== CL 18:2_18:2_18:2_20:3 ==

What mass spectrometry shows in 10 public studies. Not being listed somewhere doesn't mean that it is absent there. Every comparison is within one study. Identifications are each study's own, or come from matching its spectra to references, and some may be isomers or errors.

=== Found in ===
  liver (Mus musculus) — 4 studies
  kidney (Mus musculus) — 2 studies
  brown adipose tissue (Mus musculus) — 1 study
  eye (Mus musculus) — 1 study
  skeletal muscle (Mus musculus) — 1 study
  lung airways (Mus musculus) — 1 study
  heart (Mus musculus) — 1 study
  liver tumor (Mus musculus) — 1 study
  spinal cord (Mus musculus) — 1 study
  bone marrow-derived macrophages (Mus musculus) — 1 study

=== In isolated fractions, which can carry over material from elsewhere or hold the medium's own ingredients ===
  frontal cortex, extracellular vesicles (Homo sapiens) — 1 study
  heart, mitochondria (Mus musculus) — 1 study

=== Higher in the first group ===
  LPS plus IFNγ vs untreated — bone marrow-derived macrophages from mice — 5x (n=4)

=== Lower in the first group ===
  R92W-TnT mutant vs control — hearts of mice — 1.6x (n=8)
  Fads2 knockout vs wild type — kidney of 8-10 week old male C57BL/6J mice — 2.2x (n=3)
  Fads2 knockout vs wild type — liver of 8-10 week old male C57BL/6J mice — 1.6x (n=3)